Title: Blood plasma proteome of typically developing human boys

Venous blood was drawn into EDTA tubes from boys with typical development who attended routine child health checks. They served as age-matched controls in a study of autism spectrum disorder. Plasma was digested without depleting abundant proteins and measured by label-free data-independent acquisition mass spectrometry.

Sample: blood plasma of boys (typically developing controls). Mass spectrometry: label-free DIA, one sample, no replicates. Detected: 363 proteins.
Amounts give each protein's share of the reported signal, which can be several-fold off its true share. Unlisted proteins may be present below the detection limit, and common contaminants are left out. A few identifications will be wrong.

gene	amount (%)
ALB	33
ENSG00000211592	4.7
APOA1	4.5
IGHG1	3.5
A2M	3.3
TF	2.6
IGHG2	2.3
HPX	2.3
IGLC2/IGLC3	2.2
FGG	1.9
SERPINA1	1.9
HBB	1.8
FGA	1.7
C3	1.3
IGHM	1.3
ORM1	1.3
HBA1	1.2
FGB	1.2
HP	1.2
A1BG	0.98
IGHA2	0.95
ORM2	0.85
AHSG	0.82
IGHA1	0.79
TTR	0.77
APOB	0.71
C4A	0.66
CP	0.6
IGLL5	0.6
ENSG00000211897	0.59
GC	0.53
IGKV2D-29	0.53
SERPINA3	0.52
APOH	0.51
KNG1	0.5
APOA2	0.47
IGHG4	0.47
SERPING1	0.45
SERPINC1	0.44
ENSG00000270472	0.41
IGKV3-20	0.38
VTN	0.38
APOA4	0.38
ITIH2	0.38
HBG2	0.36
FN1	0.35
CLU	0.35
APOC3	0.33
AGT	0.32
HRG	0.31
SERPINF2	0.29
APOE	0.29
AZGP1	0.29
CFH	0.29
AMBP	0.29
ITIH1	0.27
PON1	0.25
ENSG00000244255	0.25
ITIH4	0.25
APOC1	0.24
F2	0.22
IGKV1D-33/IGKV1-33	0.19
PLG	0.19
APOD	0.18
C4BPA	0.18
LUM	0.16
AFM	0.15
FGL1	0.14
KLKB1	0.13
RBP4	0.12
ENSG00000159403	0.12
PGLYRP2	0.11
ENSG00000224916	0.11
SERPIND1	0.11
IGHV5-51	0.11
LRG1	0.1
C6	0.1
C9	0.095
IGLV1-47	0.095
IGKV3-7	0.093
C5	0.091
SERPINA6	0.09
CPN2	0.088
IGHV3-74	0.082
IGHV4-34	0.077
ENSG00000270505	0.076
APOL1	0.076
IGHV3-7	0.074
C4B	0.073
IGKV2-24/IGKV2D-24	0.071
IGKV4-1	0.07
IGLV3-9	0.069
JCHAIN	0.069
PLTP	0.067
HBD	0.066
IGKV3-11	0.065
C1S	0.063
APOM	0.06
SHBG	0.059
IGFALS	0.058
CFI	0.055
GSN	0.054
APCS	0.053
C8B	0.052
SERPINA7	0.052
SAA4	0.052
C1QC	0.052
C8G	0.051
ENSG00000173369	0.049
CPN1	0.047
C8A	0.045
B2M	0.044
CD5L	0.044
SERPINA4	0.044
C7	0.04
C4BPB	0.04
PROS1	0.038
IGHV3-23	0.038
IGKV1-5	0.036
IGKV1-8	0.036
IGKV1-17	0.034
ITIH3	0.034
ACTB	0.034
IGHV1-2	0.033
IGLV1-51	0.033
CLEC3B	0.033
IGLV1-40	0.032
BTD	0.032
HPR	0.031
APOF	0.03
GPX3	0.03
IGLV6-57	0.03
SERPINF1	0.029
IGHV3-72	0.029
IGHV1-69	0.024
IGLV3-25	0.023
IGHV1-46	0.023
IGLV7-43	0.022
LGALS3BP	0.022
IGKV1-12/IGKV1D-12	0.021
CD14	0.021
ENSG00000211898	0.021
LBP	0.021
IGKV3D-15	0.021
F12	0.02
FCN3	0.019
ENSG00000173531	0.018
CFHR1	0.018
IGHV3-49	0.018
IGLV2-11	0.018
ENSG00000289697	0.018
IGLV3-21	0.018
IGHV1-3	0.017
F13A1	0.017
VWF	0.017
ECM1	0.017
COL6A2	0.017
FCN2	0.016
ATRN	0.016
HABP2	0.016
SERPINA5	0.016
IGLV3-1	0.016
F5	0.016
FBLN1	0.015
IGKV1-16	0.015
TGFBI	0.015
IGLV8-61	0.015
F13B	0.015
IGHV1-18	0.014
CA1	0.014
SAA1	0.013
C1QA	0.013
IGHV6-1	0.013
BCHE	0.012
IGLV1-36	0.012
SAA2	0.012
PFN1	0.012
LPA	0.012
ENO1	0.011
APOC4	0.011
LCAT	0.011
ADIPOQ	0.011
CETP	0.011
IGKV1D-16	0.011
CPB2	0.011
IGHV1-24	0.011
FETUB	0.01
IGKV1D-13	0.0099
IGHV2-26	0.0096
APMAP	0.0094
GPLD1	0.0092
HGFAC	0.0092
HNRNPK	0.009
IGF2	0.0087
F10	0.0086
IGHV3-15	0.0085
PRDX2	0.0085
MASP1	0.0084
CNDP1	0.0081
C2	0.0081
IGHV3-38	0.0079
IGFBP3	0.0079
IGHV1-69-2	0.0078
SERPINA10	0.0076
VASN	0.0075
CFP	0.0074
IGLV3-19	0.0073
ENSG00000288796	0.007
TLN1	0.0068
IGLV2-18	0.0066
IGHV3-64	0.0065
THBS1	0.0065
ACTN1	0.0065
F9	0.0064
IGKV1-27	0.0064
PRG4	0.0062
IGHV5-10-1	0.0062
PON3	0.006
CD44	0.0059
PCYOX1	0.0057
PROC	0.0057
IGHV4-28	0.0057
LAMP2	0.0056
CFHR2	0.0055
MBL2	0.0053
IGLV3-27	0.005
ENSG00000259261	0.0048
ICAM2	0.0047
IGKV2D-30/IGKV2-30	0.0046
COLEC11	0.0043
POSTN	0.0042
LDHB	0.0041
LYZ	0.0041
C1RL	0.0041
LTF	0.004
IGLV5-45	0.0037
RPL9	0.0036
ENSG00000231475	0.0035
CAT	0.0035
IGHV3-13	0.0035
SELL	0.0035
QSOX1	0.0034
LCP1	0.0034
COL14A1	0.0032
CFD	0.0032
COMP	0.0032
GP1BA	0.0032
GGH	0.003
CDH5	0.0029
TFRC	0.0029
TNXB	0.0029
EEF1A1	0.0028
CAMP	0.0028
F11	0.0027
SPP2	0.0027
PI16	0.0027
IGKV6-21	0.0026
ACAN	0.0026
PIGR	0.0025
GAPDH	0.0025
IGLV3-16	0.0024
ACTA1	0.0023
EFEMP1	0.0023
S100A9	0.0022
MASP2	0.0022
DEFA1/DEFA3	0.0022
VCAM1	0.0022
COL6A3	0.0022
IGHV3-73	0.0021
CRP	0.0021
YWHAZ	0.002
CRTAC1	0.002
OMD	0.0019
COL1A1	0.0019
CST3	0.0018
ENSG00000275395	0.0018
F7	0.0017
ENSG00000112096	0.0017
VIM	0.0017
VCL	0.0017
NCAM1	0.0016
HSPA8	0.0016
ALDOA	0.0016
BLVRB	0.0016
TUBA1B	0.0015
TPM4	0.0015
SLC4A1	0.0015
PROZ	0.0015
IL1RAP	0.0015
H4C1	0.0014
CAPG	0.0014
SCGB3A1	0.0014
PEPD	0.0014
H2AC1/H2AX	0.0013
S100A8	0.0013
IGKV1D-8	0.0013
RAP1B	0.0013
YWHAE	0.0012
MAN1A1	0.0012
PZP	0.0012
IGF1	0.0011
IQGAP1	0.0011
IGHV1-45	0.0011
DBH	0.0011
OLFM1	0.0011
HSPD1	0.0011
THBS4	0.001
IGFBP2	0.00099
CAP1	0.00097
HSP90B1	0.00097
PPIA	0.00094
CHL1	0.00089
OGN	0.00088
FERMT3	0.00088
LYVE1	0.00086
PKM	0.00085
NRP1	0.00084
ATP5F1B	0.00083
CRISP3	0.0008
CTSB	0.0008
TPI1	0.00079
HSPA5	0.00071
CFHR4	0.0007
PGK1	0.00065
CA2	0.00064
ANXA2	0.00063
ANPEP	0.00063
LGALS1	0.00062
SCGB3A2	0.00054
ADAMTSL4	0.00052
TUBB	0.0005
TUBA3D/TUBA3C	0.00049
LDHA	0.00049
RPS2	0.00047
TAGLN2	0.00045
MYL9	0.00038
MYL6	0.00037
ITGA2B	0.00035
GSTP1	0.00033
CFL1	0.00032
SERPINA11	0.00032
ASPN	0.00032
MYH9	0.00031
FLNA	0.0003
COL6A1	0.00027
HSPG2	0.00024
TNC	0.00024
CD163	0.00021
HLA-A	0.00021
CFHR5	0.00021
PLEK	0.0002
SELENBP1	0.0002
DSP	0.00018
GLIPR2	0.00018
FGFBP2	0.00013
DCN	0.0001
TUBB1	0.000065
LMNA	0.000045
COL12A1	0.000041
ITGB3	0.00000016
LGALS7	0.00000002
AHNAK	0.000000015
ATP5F1A	0.000000015

Albumin leads the list, followed by immunoglobulin chains, apolipoprotein A-I, alpha-2-macroglobulin, transferrin, fibrinogen chains and complement C3, the familiar make-up of unfractionated plasma. Values are each protein's share of total measured intensity, not absolute amounts. Because no depletion was done, these abundant carriers and antibodies limit how deep the list reaches, and tissue-leakage proteins sit near its bottom. Hemoglobin alpha, beta, delta and gamma chains reflect some red-cell lysis or carry-over, which is common in plasma samples.